== APC/C activator protein CDH1 (CDH1), Saccharomyces cerevisiae ==

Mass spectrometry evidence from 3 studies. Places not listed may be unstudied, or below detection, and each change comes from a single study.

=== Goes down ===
- chromatin fraction of alpha-factor G1-arrested Saccharomyces cerevisiae cells; Zeocin vs untreated, in wild-type cells: 1.5-fold (n=3)

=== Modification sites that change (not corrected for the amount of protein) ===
- S16 phosphorylation (P53197): Saccharomyces cerevisiae wild-type cells grown in synthetic dextrose complete medium; nitrogen starvation vs exponential growth, wild type: 2-fold lower (n=6)
- S200 phosphorylation (P53197): Saccharomyces cerevisiae wild-type cells grown in synthetic dextrose complete medium; nitrogen starvation vs exponential growth, wild type: 2.8-fold lower (n=6)
- S239 phosphorylation (P53197): Saccharomyces cerevisiae wild-type cells grown in synthetic dextrose complete medium; nitrogen starvation vs exponential growth, wild type: 1.9-fold lower (n=6)
- S42 phosphorylation (P53197): Saccharomyces cerevisiae wild-type cells grown in synthetic dextrose complete medium; nitrogen starvation vs exponential growth, wild type: 1.8-fold lower (n=6)
- S47 phosphorylation (P53197): Saccharomyces cerevisiae cells grown in synthetic dextrose complete medium; rapamycin for 1 h vs untreated, in npr1 deletion cells: 1.9-fold lower (n=3)
- S47 phosphorylation (P53197): Saccharomyces cerevisiae wild-type cells grown in synthetic dextrose complete medium; nitrogen starvation vs exponential growth, wild type: 2.3-fold lower (n=6)
- T12 phosphorylation (P53197): Saccharomyces cerevisiae wild-type cells grown in synthetic dextrose complete medium; nitrogen starvation vs exponential growth, wild type: 1.9-fold lower (n=6)
- T157 phosphorylation (P53197): Saccharomyces cerevisiae cells grown in synthetic dextrose complete medium; rapamycin for 1 h vs untreated, in npr1 deletion cells: 1.5-fold higher (n=3)
- T157 phosphorylation (P53197): Saccharomyces cerevisiae wild-type cells grown in synthetic dextrose complete medium; nitrogen starvation vs exponential growth, wild type: 1.5-fold higher (n=6)